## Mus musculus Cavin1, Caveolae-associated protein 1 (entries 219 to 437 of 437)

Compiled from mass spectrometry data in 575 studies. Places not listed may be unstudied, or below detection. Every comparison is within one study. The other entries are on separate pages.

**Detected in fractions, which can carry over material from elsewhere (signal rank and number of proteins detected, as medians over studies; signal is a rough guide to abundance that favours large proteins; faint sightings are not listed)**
- small intestinal epithelial cells, membranes; #47 of 6400 (1 study)
- adipocytes, extracellular vesicles; #25 of 1800 (1 study)
- tail tendon, soluble fraction; #33 of 2600 (1 study)
- E0771 LM2 cells, plasma membrane; #42 of 3300 (1 study)
- lung, soluble fraction; #33 of 1900 (1 study)
- lung, insoluble fraction; #50 of 2000 (1 study)
- prostate dorsolateral lobe, extracellular matrix; #42 of 1200 (1 study)
- tail tendon, high salt/SDS extract; #46 of 1100 (1 study)
- small intestinal epithelial cells, cytosol; #140 of 4900 (1 study)
- embryonic fibroblasts, membranes; #130 of 3700 (1 study)
- gastrocnemius muscle, soluble fraction; #160 of 4300 (1 study)
- heart, membranes; #160 of 3800 (2 studies, 130 to 200)
- brown adipocytes, mitochondria; #150 of 3200 (1 study)
- kidney, nuclear extract; #260 of 7200 (1 study)
- embryonic fibroblasts, chromatin gradient fraction 4; #150 of 1900 (1 study)
- heart, decellularized extracellular matrix; #180 of 2600 (1 study)
- urinary bladder, integral membranes; #150 of 1800 (1 study)
- embryonic fibroblasts, chromatin gradient fraction 2; #160 of 1900 (1 study)
- lung, integral membranes; #170 of 2200 (1 study)
- C2C12 cells, nucleus; #280 of 5800 (1 study)
- skeletal muscle, soluble fraction; #210 of 3100 (1 study)
- sciatic nerve, myelin; #120 of 1000 (1 study)
- mesothelial cells, membranes; #340 of 6000 (1 study)
- blood serum, LDL; #90 of 400 (1 study)
- blood serum, VLDL; #140 of 960 (1 study)
- 3T3-J2 fibroblasts, culture medium; #160 of 1100 (1 study)
- skeletal muscle, integral membranes; #160 of 1100 (1 study)
- mesothelial cells, cytosol; #330 of 4200 (1 study)
- heart, integral membranes; #170 of 1100 (1 study)
- brown adipose tissue, mitochondria; #190 of 1300 (4 studies, 120 to 320)
- 9091 pancreatic cancer cells, culture medium; #270 of 2700 (1 study)
- triceps brachii muscle, soluble fraction; #140 of 720 (1 study)
- embryonic fibroblasts, cytoplasm; #230 of 2000 (1 study)
- hepatic stellate cells, cytosol; #310 of 3100 (1 study)
- heart, mitochondria; #260 of 1900 (4 studies, 250 to 610)
- spleen, integral membranes; #280 of 2200 (1 study)
- hepatic stellate cells, membranes; #380 of 3900 (1 study)
- embryonic fibroblasts, chromatin gradient fraction 3; #200 of 990 (1 study)
- heart left ventricle, soluble fraction; #390 of 3800 (1 study)
- skeletal muscle, myofibrillar fraction; #210 of 1100 (1 study)
- iKras PDAC cells, OOPS organic phase; #400 of 2600 (1 study)
- skeletal muscle, insoluble fraction; #340 of 1800 (1 study)
- intestine, integral membranes; #360 of 1900 (1 study)
- primary myoblasts, cytoplasm; #560 of 3800 (1 study)
- skeletal muscle, cytosol; #350 of 1500 (1 study)
- astrocytes, culture medium; #550 of 3400 (1 study)
- testis, 80S ribosomes; #360 of 1400 (1 study)
- brain endothelial cells, culture medium; #450 of 2000 (1 study)
- dermal microvascular endothelial cells, extracellular vesicles; #620 of 3300 (1 study)
- lung, extracellular vesicles; #560 of 2600 (1 study)
- pancreas, soluble fraction; #700 of 4000 (1 study)
- dental epithelium, nucleus; #500 of 2000 (1 study)
- bone marrow, cytoplasm; #1000 of 8000 (1 study)
- C2C12 cells, cytoplasm; #960 of 6900 (1 study)
- brain and spinal cord, myelin; #900 of 4400 (1 study)
- 8661 pancreatic cancer cells, culture medium; #740 of 2600 (1 study)
- brain endothelial cells, extracellular vesicles; #1000 of 4900 (1 study)
- bone marrow, membranes; #1500 of 8900 (1 study)
- cerebral cortex, synaptoneurosomes; #2300 of 8600 (1 study)
- hippocampus, cytosol; #2200 of 7800 (1 study)

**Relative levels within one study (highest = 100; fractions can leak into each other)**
- glomerular endothelial cells 100, podocytes 38, mesangial cells 12
- lung 100, heart 60, skeletal muscle 46, spleen 43, down to telencephalon 33
- kidney 100, brain 53, liver 36
- intestinal smooth muscle 100, intestinal crypt (Paneth cell-enriched) 21, intestinal villus 11
- lung 100, kidney 1
- microglia 100, cultured microglia 95
- kidney 100, brain 40, liver 29
- gonadal adipose tissue 100, subcutaneous white adipose tissue 64, lung 42, heart 28, down to brain 1
- sciatic nerve 100, paw skin 46, dorsal root ganglion 34, dorsal spinal cord 4
- cerebellum 100, tectum 71, olfactory bulb 65, septum 60, down to striatum 50
- fractions of 4T1 cells: blebbisomes 100, large extracellular vesicles 48, 2800 g pellet 45, small extracellular vesicles 32, down to motile vesicles 9

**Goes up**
- obese vs lean mice, ultracentrifugation-isolated AdEVs, in adipocyte-derived extracellular vesicles from epididymal white adipose tissue of male C57BL/6J mice, isolated by ultracentrifugation: 1.6-fold (n=4)
- Compound 27 Elovl1 inhibitor (5 days) vs vehicle, in cytoplasmic fraction of bone marrow cells from INR leukemic mice co-cultured with bone marrow endothelial cells: 1.9-fold (n=3)
- 4 weeks vs 1 week of age, in brain of C57BL/6J mice: 1.7-fold (n=9)
- 12 weeks high-fat diet vs chow diet, in wild type, in brown adipose tissue of mice: 1.3-fold (n=4)
- DSS colitis day 80 vs healthy, in decellularized extracellular matrix of colon from mice: 2-fold (n=5)
- C. rodentium-attached vs non-attached cells, CRM12 infection at 6 dpi, in EpCAM+ colonic epithelial cells sorted from distal colon of C57BL/6 mice: 2-fold (n=3)
- lysolecithin lesion at 7 dpi vs no injection, in corpus callosum of mice: 1.6-fold (n=4)
- lysolecithin lesion at 14 dpi vs no injection, in corpus callosum of mice: 1.7-fold (n=5)
- 6 h of epiblast-like cell induction vs untreated, in mouse embryonic stem cells (E14TG2a) differentiated towards epiblast-like cells: 74-fold (n=4)
- Ctu1 knockout vs control, both DMSO, in mouse EPP2 pancreatic cancer cells with doxycycline-induced Cas9: 1.5-fold (n=5)
- Elp3 knockout vs control, both DMSO, in mouse EPP2 pancreatic cancer cells with doxycycline-induced Cas9: 1.6-fold (n=5)
- Ctu1 knockout vs control, both with 50 nM rapamycin, in mouse EPP2 pancreatic cancer cells with doxycycline-induced Cas9: 1.7-fold (n=5)
- Elp3 knockout vs control, both with 50 nM rapamycin, in mouse EPP2 pancreatic cancer cells with doxycycline-induced Cas9: 1.7-fold (n=5)
- unilateral ureteral obstruction vs sham operation, in kidney of adult mice: 21-fold (n=5)
- Slc6a6 (TauT) knockout vs wild type, in Lin-negative leukemia stem cells sorted from spleens of leukemic mice: 2.4-fold (n=5)
- brigatinib vs DMSO, in mouse lung tumor-derived cells expressing Eml4-Alk variant 3: 3.5-fold (n=4)
- beta-cell Vps41 knockout vs floxed control, in pancreatic islets of female mice: 1.7-fold (n=3)
- round spermatids vs late diplotene spermatocytes, in sorted male germ cells from mouse testis: quantified only in Round spermatids (n=3)
- high-fat diet vs control diet, in subcutaneous white adipose tissue of adult male C57BL/6 mice: 1.9-fold (n=6)
- human aromatase overexpression (AROM+) vs wild type, in testis of 11-month-old male mice: 1.8-fold (n=3)
- NHWD870 (4 mg/kg, 3 weeks) vs untreated, in testis of six-week-old male C57 mice: 1.3-fold (n=3)

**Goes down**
- low-quality vs standard-quality feeder layer, medium at 6 h, in conditioned medium of lethally irradiated mouse 3T3-J2 fibroblast feeder cells: 3.8-fold (n=3)
- Lactobacillus reuteri lysate vs untreated, day 8 of differentiation, in 3T3-L1 adipocytes differentiated in culture: 1.6-fold (n=4)
- trametinib plus nintedanib (3 days) vs untreated, in secreted proteins in concentrated culture supernatant of mouse 9091 pancreatic cancer cells: 2-fold (n=3)
- angiotensin II infusion vs saline, in aorta segments of adult male Apoe-/- mice: 2.1-fold (n=48)
- angiotensin II infusion vs saline, in aorta segments of adult male Ldlr-/- mice: 2-fold (n=48)
- high-fat diet vs regular chow diet, 6 months, in aorta of Ldlr-deficient mice: 1.6-fold (n=4)
- cold (6 °C) for 24 h vs thermoneutrality (30 °C), in crude mitochondrial fraction from brown adipose tissue of adult mice: 1.5-fold (n=3)
- cold (6 °C) for 3 days vs thermoneutrality (30 °C), in crude mitochondrial fraction from brown adipose tissue of adult mice: 2.2-fold (n=3)
- cold (6 °C) for 7 days vs thermoneutrality (30 °C), in crude mitochondrial fraction from brown adipose tissue of adult mice: 1.6-fold (n=3)
- EGF + bFGF vs bFGF alone (10-day culture), in astrocytes cultured from postnatal cerebral cortex of C57BL/6J mice: 1.7-fold (n=4)
- ZNG1 mutant vs wild type, both with Beng50, in cultured mouse cells with mutant ZNG1 vs cultured mouse cells with wild-type ZNG1: 2.4-fold (n=4)
- day 3 vs day 0 of reprogramming, wild-type, in mouse embryonic fibroblasts and early iPSC colonies during reprogramming with Yamanaka factors: 1.8-fold (n=3)
- day 3 vs day 0 of reprogramming, CYLD-deficient, in mouse embryonic fibroblasts and early iPSC colonies during reprogramming with Yamanaka factors: 1.8-fold (n=3)
- 8 weeks high-fat diet vs 8 weeks regular chow, in epididymal visceral white adipose tissue of mice: 2.9-fold (n=5)
- 4 weeks high-fat diet then 4 weeks chow vs 8 weeks regular chow, in epididymal visceral white adipose tissue of mice: 3.7-fold (n=5)
- medium from Atg7 knockout adipocytes vs medium from wild type adipocytes, both on high-fat diet, in medium conditioned for 24 h by gonadal white adipose tissue adipocytes from high-fat-diet-fed mice: 6.8-fold (n=4)
- Ssbp1 knockout vs control, in ultrapure mitochondria isolated from hearts of 17-week-old mice: 2.5-fold (n=5)
- wild-type Citrobacter rodentium infection vs uninfected, in intestinal epithelial cells isolated from the colon of mice: 1.5-fold (n=2)
- bleomycin-induced fibrosis at day 28 vs healthy day 0, in lung tissue of mice: 1.6-fold (n=4)
- bleomycin vs saline, in Vcan heterozygous mice, in lung tissue of mice: 2.4-fold (n=3)
- bleomycin (21 days) vs PBS, in wild type, in lung of adult C57BL/6J mice: 1.4-fold (n=3)
- day 21 vs day 7 of osteogenic differentiation, in matrix vesicles isolated from extracellular matrix of MC3T3-E1 mouse osteoblast cultures: 1.8-fold (n=3)
- APP NL-G-F knock-in vs wild type, 12 months old, in CD11b-positive microglia isolated from cerebrum of mice: 2.7-fold (n=3)
- valinomycin vs vehicle, in mouse NIH-3T3 fibroblasts: 1.9-fold (n=3)
- 24 h 2D culture of primary hepatocytes vs whole liver, in primary hepatocytes isolated from liver of adult male C57BL/6NTac mice and 2D-cultured vs liver of adult male C57BL/6NTac mice: quantified only in Liver (n=8)
- zygotene vs leptotene spermatocytes, in sorted male germ cells from mouse testis: 2-fold (n=3)
- smooth muscle-specific LRP1 knockout vs wild type, in superior mesenteric artery of 14-week-old mice: 1.9-fold (n=4)

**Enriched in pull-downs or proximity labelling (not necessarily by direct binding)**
- Caveolin1 pull-down vs IgG control, in anti-Caveolin1 pull-downs from mouse cardiomyocyte cell culture vs anti-IgG pull-downs from mouse cardiomyocyte cell culture: 6.5-fold (n=6)
- IFT140 pull-down vs GFP control pull-down, in wild-type embryos, in immunoprecipitates from E11.5 mouse embryos: 71-fold (n=6)
- IFT140 pull-down vs GFP control pull-down, in Wdr35 knockout embryos, in immunoprecipitates from E11.5 mouse embryos: 59-fold (n=6)
- cilia-targeted BioID2 vs BioID2 alone, both wild type, in streptavidin pull-downs from biotin-labelled mouse IMCD3 cells: 3.5-fold (n=6, technical repeats)
- POLE3-TurboID pull-down vs control, in streptavidin pull-downs of biotinylated proteins from S-phase synchronized mouse NIH3T3 cells: 3.2-fold (n=2)
- B2 SINE 5' fragment RNA pull-down vs biotin-only pull-down, in sciatic nerve axoplasm of mice, pulled down with biotinylated RNA: 5.1-fold (n=3)
- B2 SINE 3' fragment RNA pull-down vs biotin-only pull-down, in sciatic nerve axoplasm of mice, pulled down with biotinylated RNA: 3.6-fold (n=3)
- neurofascin-155-TurboID proximity labelling vs no-TurboID control, in streptavidin pull-downs from sternocleidomastoid muscle of biotin-injected mice: quantified only in Nfasc-TurboID (n=2)

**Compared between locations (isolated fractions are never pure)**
- MoVes vs small EVs, in extracellular vesicles from mouse 4T1 breast cancer cells: 2.5-fold lower (n=3)
- MoVes vs large EVs, in extracellular vesicles from mouse 4T1 breast cancer cells: 4.9-fold lower (n=3)
- brain capillary fraction vs whole brain lysate, in Mus musculus: 14-fold higher (n=4)
- isolated brain endothelial cells vs full brain tissue, in Mus musculus: 41-fold higher (n=4)
- cerebellum vs frontal cortex, in Mus musculus: 1.7-fold higher (n=8)
- GFP-positive interneurons vs GFP-negative cells, both from sham mice, in Mus musculus: 6.5-fold lower (n=6)
- GFP-positive interneurons vs GFP-negative cells, both sham, in Mus musculus: 10-fold lower (n=6)
- dorsal spinal cord vs dorsal root ganglia, in Mus musculus: 9.2-fold lower (n=6)
- crypt region (Paneth cell-enriched) vs smooth muscle, in laser-capture microdissected regions of mouse small intestine: 4.6-fold lower (n=3)
- kidney vs brain, in Mus musculus: 1.9-fold higher (n=2)
- kidney vs brain, in Mus musculus: 2.5-fold higher (n=2)
- kidney vs liver, ZT4, in Mus musculus nuclear extract: 12-fold higher (n=3)
- kidney vs liver, ZT7, in Mus musculus nuclear extract: 5.9-fold higher (n=3)
- kidney vs liver, ZT10, in Mus musculus nuclear extract: 2.1-fold higher (n=3)
- liver vs brain, in Mus musculus: 1.5-fold lower (n=2)
- liver vs brain, in Mus musculus: 1.4-fold lower (n=2)
- lung vs kidney, in Mus musculus: 480-fold higher (n=3)
- lung vs liver, ZT7, in Mus musculus nuclear extract: 130-fold higher (n=3)
- lung vs liver, ZT10, in Mus musculus nuclear extract: 160-fold higher (n=3)
- mesangial cells vs endothelial cells, in Mus musculus: 8.2-fold lower (n=5)
- podocytes vs endothelial cells, in Mus musculus: 2.7-fold lower (n=5)
- epithelial cell-enriched fraction vs whole jejunum tissue, in Mus musculus: 5.6-fold lower (n=9)

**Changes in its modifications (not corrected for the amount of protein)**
- K172 ubiquitylation (GlyGly on lysine) (O54724): MuRF1 overexpression vs empty vector control, in tibialis anterior muscle of adult C57BL/6 mice electroporated with plasmid: 2.1-fold higher (n=4)
- S120 phosphorylation (O54724): dexamethasone vs untreated, both insulin-stimulated, in mouse 3T3-L1 adipocytes differentiated in culture: 3.1-fold higher (n=4)
- S120 phosphorylation (O54724): dexamethasone vs untreated, both unstimulated, in mouse 3T3-L1 adipocytes differentiated in culture: 3.5-fold higher (n=4)
- S129 phosphorylation (O54724): day 3 vs day 1 after plating, Erk1 R84H, in mouse NIH3T3 cell clones stably expressing human Erk1: 2.7-fold lower (n=3)
- S169 phosphorylation (O54724): chronic insulin vs untreated, both insulin-stimulated, in mouse 3T3-L1 adipocytes differentiated in culture: 2.5-fold lower (n=4)
- S169 phosphorylation (O54724): dexamethasone vs untreated, both insulin-stimulated, in mouse 3T3-L1 adipocytes differentiated in culture: 2.3-fold higher (n=4)
- S169 phosphorylation (O54724): dexamethasone vs untreated, both unstimulated, in mouse 3T3-L1 adipocytes differentiated in culture: 4.4-fold higher (n=4)
- S169 phosphorylation (O54724): enalapril and metoprolol vs saline, in sham-operated mice, in left ventricle tissue of adult mice: 2.9-fold lower (n=6)
- S171 phosphorylation (O54724): chronic insulin vs untreated, both insulin-stimulated, in mouse 3T3-L1 adipocytes differentiated in culture: 5.6-fold lower (n=4)
- S171 phosphorylation (O54724): dexamethasone vs untreated, both insulin-stimulated, in mouse 3T3-L1 adipocytes differentiated in culture: 4.2-fold higher (n=4)
- S171 phosphorylation (O54724): chronic insulin vs untreated, both unstimulated, in mouse 3T3-L1 adipocytes differentiated in culture: 3.3-fold lower (n=4)
- S171 phosphorylation (O54724): dexamethasone vs untreated, both unstimulated, in mouse 3T3-L1 adipocytes differentiated in culture: 4.5-fold higher (n=4)
- S173 phosphorylation (O54724): 32 °C vs 37 °C, both in 350 mOsm/l medium, in quiescent primary lung fibroblasts from mice, grown to confluence in culture: 1.5-fold lower (n=2)
- S173 phosphorylation (O54724): BVD-523 vs no inhibitor, Erk1 R84S, day 3, in mouse NIH3T3 cell clones stably expressing human Erk1: 3.7-fold lower (n=3)
- S173 and/or S177 phosphorylation (O54724): chronic insulin vs untreated, both insulin-stimulated, in mouse 3T3-L1 adipocytes differentiated in culture: 3.5-fold lower (n=4)
- S173 and/or S177 phosphorylation (O54724): dexamethasone vs untreated, both insulin-stimulated, in mouse 3T3-L1 adipocytes differentiated in culture: 4.3-fold higher (n=4)
- S173 and/or S177 phosphorylation (O54724): chronic insulin vs untreated, both unstimulated, in mouse 3T3-L1 adipocytes differentiated in culture: 3-fold lower (n=4)
- S173 and/or S177 phosphorylation (O54724): dexamethasone vs untreated, both unstimulated, in mouse 3T3-L1 adipocytes differentiated in culture: 4.6-fold higher (n=4)
- S177 phosphorylation (O54724): human ULK1 re-expression vs vector control, both starved in HBSS, in ULK1/ULK2 double knockout mouse embryonic fibroblasts: 5-fold higher (n=5)
- S204 and/or S205 phosphorylation (O54724): day 3 vs day 1 after plating, Erk1 R84H, in mouse NIH3T3 cell clones stably expressing human Erk1: 3.3-fold higher (n=3)
- S21 phosphorylation (O54724): dexamethasone vs untreated, both unstimulated, in mouse 3T3-L1 adipocytes differentiated in culture: 1.6-fold higher (n=4)
- S21 phosphorylation (O54724): Fgfr2 lacking exon 18 overexpression vs GFP, in mouse NMuMG mammary epithelial cells stably expressing the indicated construct: 1.7-fold lower (n=4)
- S21 phosphorylation (O54724): Fgfr2 lacking exon 18 fused to Bicc1 vs full-length Fgfr2 fused to Bicc1, in mouse NMuMG mammary epithelial cells stably expressing the indicated construct: 2-fold lower (n=3)
- S302 phosphorylation (O54724): chronic insulin vs untreated, both insulin-stimulated, in mouse 3T3-L1 adipocytes differentiated in culture: 2-fold lower (n=4)
- S302 phosphorylation (O54724): dexamethasone vs untreated, both insulin-stimulated, in mouse 3T3-L1 adipocytes differentiated in culture: 1.5-fold higher (n=4)
- S302 phosphorylation (O54724): TNF vs untreated, both insulin-stimulated, in mouse 3T3-L1 adipocytes differentiated in culture: 1.7-fold higher (n=4)
- S302 phosphorylation (O54724): dexamethasone vs untreated, both unstimulated, in mouse 3T3-L1 adipocytes differentiated in culture: 1.9-fold higher (n=4)
- S302 phosphorylation (O54724): TrkC D240A;D242A knock-in vs wild type, in cortex of 4-6 week-old mice: 1.6-fold lower (n=4)
- S302 phosphorylation (O54724): enalapril and metoprolol vs saline, in sham-operated mice, in left ventricle tissue of adult mice: 2.7-fold lower (n=6)
- S302 phosphorylation (O54724): day 3 vs day 1 after plating, Erk1 R84H, in mouse NIH3T3 cell clones stably expressing human Erk1: 6.2-fold lower (n=3)
- S302 phosphorylation (O54724): BVD-523 vs no inhibitor, wild-type Erk1, day 3, in mouse NIH3T3 cell clones stably expressing human Erk1: 4.2-fold lower (n=3)
- S302 phosphorylation (O54724): BVD-523 vs no inhibitor, Erk1 R84S, day 3, in mouse NIH3T3 cell clones stably expressing human Erk1: 5-fold lower (n=3)
- S302 phosphorylation (O54724): Fgfr2 lacking exon 18 overexpression vs GFP, in mouse NMuMG mammary epithelial cells stably expressing the indicated construct: 1.7-fold lower (n=4)
- S302 phosphorylation (O54724): Fgfr2 lacking exon 18 vs full-length Fgfr2, in mouse NMuMG mammary epithelial cells stably expressing the indicated construct: 1.7-fold lower (n=4)
- S302 phosphorylation (O54724): Fgfr2 lacking exon 18 fused to Bicc1 vs full-length Fgfr2 fused to Bicc1, in mouse NMuMG mammary epithelial cells stably expressing the indicated construct: 2-fold lower (n=3)
- S368 phosphorylation (O54724): dexamethasone vs untreated, both unstimulated, in mouse 3T3-L1 adipocytes differentiated in culture: 2.2-fold higher (n=4)
- S368 phosphorylation (O54724): 32 °C vs 37 °C, both in 350 mOsm/l medium, in quiescent primary lung fibroblasts from mice, grown to confluence in culture: 1.4-fold higher (n=2)
- S38 phosphorylation (O54724): chronic insulin vs untreated, both insulin-stimulated, in mouse 3T3-L1 adipocytes differentiated in culture: 4.4-fold lower (n=4)
- S38 phosphorylation (O54724): dexamethasone vs untreated, both unstimulated, in mouse 3T3-L1 adipocytes differentiated in culture: 1.7-fold higher (n=4)
- S38 phosphorylation (O54724): 450 mOsm/l medium vs 350 mOsm/l control, both at 37 °C, in quiescent primary lung fibroblasts from mice, grown to confluence in culture: 2-fold higher (n=2)
- S38 phosphorylation (O54724): Fgfr2 lacking exon 18 overexpression vs GFP, in mouse NMuMG mammary epithelial cells stably expressing the indicated construct: 2.1-fold lower (n=4)
- S381 phosphorylation (O54724): 32 °C vs 37 °C, both in 350 mOsm/l medium, in quiescent primary lung fibroblasts from mice, grown to confluence in culture: 1.4-fold higher (n=2)
- S389 phosphorylation (O54724): 32 °C vs 37 °C, both in 350 mOsm/l medium, in quiescent primary lung fibroblasts from mice, grown to confluence in culture: 1.4-fold higher (n=2)
- S389 and/or S391 phosphorylation (O54724): ErbB2 knock-in with ERRα knockout vs wild type, in hearts of 15-week-old male FVB mice: 2.5-fold lower (n=5)
- S391 phosphorylation (O54724): 32 °C vs 37 °C, both in 350 mOsm/l medium, in quiescent primary lung fibroblasts from mice, grown to confluence in culture: 1.4-fold higher (n=2)
- S42 phosphorylation (O54724): 450 mOsm/l medium vs 350 mOsm/l control, both at 37 °C, in quiescent primary lung fibroblasts from mice, grown to confluence in culture: 1.4-fold higher (n=2)
- S42 phosphorylation (O54724): Fgfr2 lacking exon 18 overexpression vs GFP, in mouse NMuMG mammary epithelial cells stably expressing the indicated construct: 1.8-fold lower (n=4)
- S42 phosphorylation (O54724): Fgfr2 lacking exon 18 fused to Bicc1 vs full-length Fgfr2 fused to Bicc1, in mouse NMuMG mammary epithelial cells stably expressing the indicated construct: 1.9-fold lower (n=3)
- S48 phosphorylation (O54724): dexamethasone vs untreated, both unstimulated, in mouse 3T3-L1 adipocytes differentiated in culture: 1.8-fold higher (n=4)
- S48 phosphorylation (O54724): human ULK1 re-expression vs vector control, both starved in HBSS, in ULK1/ULK2 double knockout mouse embryonic fibroblasts: 8.4-fold higher (n=5)
- S48 phosphorylation (O54724): 450 mOsm/l medium vs 350 mOsm/l control, both at 37 °C, in quiescent primary lung fibroblasts from mice, grown to confluence in culture: 2.3-fold higher (n=2)
- S96 phosphorylation (O54724): dexamethasone vs untreated, both unstimulated, in mouse 3T3-L1 adipocytes differentiated in culture: 4.3-fold lower (n=4)
- T304 phosphorylation (O54724): enalapril and metoprolol vs saline, in sham-operated mice, in left ventricle tissue of adult mice: 2.1-fold lower (n=6)
- T304 phosphorylation (O54724): day 3 vs day 1 after plating, Erk1 R84H, in mouse NIH3T3 cell clones stably expressing human Erk1: 4.7-fold lower (n=3)
- T304 phosphorylation (O54724): BVD-523 vs no inhibitor, wild-type Erk1, day 3, in mouse NIH3T3 cell clones stably expressing human Erk1: 3.6-fold lower (n=3)
- T304 phosphorylation (O54724): Fgfr2 lacking exon 18 overexpression vs GFP, in mouse NMuMG mammary epithelial cells stably expressing the indicated construct: 1.9-fold lower (n=4)
- T304 phosphorylation (O54724): Fgfr2 lacking exon 18 vs full-length Fgfr2, in mouse NMuMG mammary epithelial cells stably expressing the indicated construct: 1.6-fold lower (n=4)
- T378 phosphorylation (O54724): 32 °C vs 37 °C, both in 350 mOsm/l medium, in quiescent primary lung fibroblasts from mice, grown to confluence in culture: 1.5-fold higher (n=2)
- T40 phosphorylation (O54724): dexamethasone vs untreated, both insulin-stimulated, in mouse 3T3-L1 adipocytes differentiated in culture: 1.7-fold higher (n=4)
- T40 phosphorylation (O54724): dexamethasone vs untreated, both unstimulated, in mouse 3T3-L1 adipocytes differentiated in culture: 1.7-fold higher (n=4)
- T40 phosphorylation (O54724): 450 mOsm/l medium vs 350 mOsm/l control, both at 37 °C, in quiescent primary lung fibroblasts from mice, grown to confluence in culture: 1.9-fold higher (n=2)
- Y158 phosphotyrosine (O54724): Fgfr2 lacking exon 18 vs full-length Fgfr2, in mouse NMuMG mammary epithelial cells stably expressing the indicated construct: 2.4-fold lower (n=3)
- Y310 phosphorylation (O54724): insulin (100 nM, 10 min) vs no insulin, in dexamethasone-treated cells, in mouse 3T3-L1 adipocytes differentiated in culture: 3.2-fold higher (n=4)
- Y310 phosphorylation (O54724): insulin (100 nM, 10 min) vs no insulin, in antimycin A-treated cells, in mouse 3T3-L1 adipocytes differentiated in culture: 2.9-fold higher (n=4)
- Y310 phosphorylation (O54724): chronic insulin vs untreated, both insulin-stimulated, in mouse 3T3-L1 adipocytes differentiated in culture: 2.1-fold lower (n=4)
- Y310 phosphorylation (O54724): dexamethasone vs untreated, both insulin-stimulated, in mouse 3T3-L1 adipocytes differentiated in culture: 1.7-fold higher (n=4)
- Y310 phosphorylation (O54724): TNF vs untreated, both insulin-stimulated, in mouse 3T3-L1 adipocytes differentiated in culture: 2.5-fold lower (n=4)
- Y310 phosphorylation (O54724): full-length Fgfr2 overexpression vs GFP, in mouse NMuMG mammary epithelial cells stably expressing the indicated construct: 1.8-fold higher (n=4)
- Y310 phosphotyrosine (O54724): Fgfr2 lacking exon 18 vs full-length Fgfr2, in mouse NMuMG mammary epithelial cells stably expressing the indicated construct: 2.8-fold lower (n=3)
- Y318 phosphotyrosine (O54724): Fgfr2 lacking exon 18 vs full-length Fgfr2, in mouse NMuMG mammary epithelial cells stably expressing the indicated construct: 5-fold lower (n=3)